== Metabolites in human normal esophageal mucosa adjacent to squamous cell carcinoma (targeted HILIC LC-MS/MS, positive mode) ==

Surgical specimens from people with esophageal squamous cell carcinoma were sampled at a site about 5 cm from the tumour, judged normal by pathologists. The tissue was rinsed, snap-frozen and extracted with acetonitrile–methanol–water. Polar metabolites were then quantified by targeted LC-MS/MS against isotope-labelled internal standards.

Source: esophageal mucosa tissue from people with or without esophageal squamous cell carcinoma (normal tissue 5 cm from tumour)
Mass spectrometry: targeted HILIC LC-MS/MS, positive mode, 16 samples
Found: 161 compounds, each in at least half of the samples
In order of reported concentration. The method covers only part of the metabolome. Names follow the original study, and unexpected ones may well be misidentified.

Glutathione
Phosphoethanolamine
Glutamic acid
Urea
Glutamine
Aspartic acid
Taurine
Alanine
Valine
Serine
Glycine
Creatine
Arginine
Proline
Choline
Leucine
2-Aminoadipic acid
Threonine
CMP
Tyrosine
Phenylalanine
Lysine
AMP
Hypoxanthine
IMP
Asparagine
Methionine
Histamine
Guanosine
Ornithine
NAD+
S-Adenosylmethionine
Carnitine
Creatinine
Tryptophan
Glycerophosphocholine
Hydroxyproline
Betaine
O-Acetylcarnitine
Ethanolamine
Nicotinamide
Hypotaurine
5-Aminovaleric acid
3-Aminoisobutyric acid
Agmatine
Carnosine
Dimethylarginine
Citrulline
N-Acetylneuraminic acid
NADP+
Adenosine
Argininosuccinic acid
NADPH
Guanine
N-Acetylglucosaminylasparagine
CAR 3:0
beta-Alanine
GABA
Saccharopine
CDP-choline
2-Indolecarboxylic acid
Sarcosine
S-Methylcysteine
Kynurenine
Sorbitol
Cytidine
Trimethylamine N-oxide
Nicotinamide mononucleotide
Phosphoserine
4-(Trimethylammonio)butanoic acid
2-Piperidone
Pseudouridine
N-Acetylglycine
Homoarginine
Cysteinesulfinic acid
1-Methylnicotinamide
Acetyl-CoA
Pipecolic acid
Pantothenic acid
3-Methylhistidine
Dimethylglycine
gamma-Glutamylalanine
2-Phenylglycine
Adenine
Methionine sulfoxide
Glycylproline
N6,N6,N6-Trimethyllysine
Anserine
Cystathionine
S-Adenosylhomocysteine
Thiamine pyrophosphate
Glycyl-leucine
Guanidinosuccinic acid
Imidazole
Estrone
5'-Methylthioadenosine
Homocitrulline
5-Hydroxylysine
Riboflavin
Aspartyl-phenylalanine
Imidazoleacetic acid
Pyroglutamic acid
Glycylphenylalanine
FMN
N-Acetylglutamine
3-Hydroxykynurenine
Paraxanthine
D-Alanyl-D-alanine
Acetylcholine
1-Methyladenosine
7-Ketocholesterol
Thiamine monophosphate
Urocanic acid
7-Methylguanine
N6-Acetyllysine
Biotin
N-Acetylputrescine
gamma-Glutamylvaline
1,1-Dimethylprolinium
gamma-Glutamylmethionine
Nicotinic acid
Indole-3-lactic acid
3-Indolepropionic acid
N-Acetylcadaverine
Caffeine
Theobromine
1-Aminopropan-2-ol
Cytosine
2-Phenylacetamide
5alpha-Pregnane-3,20-dione
2-Aminooctanoic acid
Propionyl-CoA
Diethanolamine
2-Amino-2-deoxygluconic acid
Acadesine
Adrenosterone
2'-O-Methylguanosine
Hydroxytyrosol
Mannosamine
N-Acetylcarnosine
5-Hydroxytryptophan
N,N-Dimethylguanosine
Threonyl-phenylalanine
Leucyl-valine
Trigonelline
Galactosylsphingosine
N-Acetylleucine
Serotonin
Retinal
Biliverdin
Deoxyadenosine
Cortisone
Nicotyrine
Pyridoxal
2-Thiocytidine
Cotinine
Pyrrolidine
Ectoine
Thiamine
Indole-3-glyoxylic acid
N1-Methylnicotinamide

Glutathione, phosphoethanolamine and glutamate lead the list, followed by urea, glutamine, aspartate and taurine, as expected for a metabolically active epithelium with a strong antioxidant reserve. Dietary and exposure-related compounds such as caffeine, theobromine and the nicotine metabolite cotinine also appear, reflecting what the donors consumed or smoked. 'Normal' here means tissue near a tumour, not mucosa from healthy people.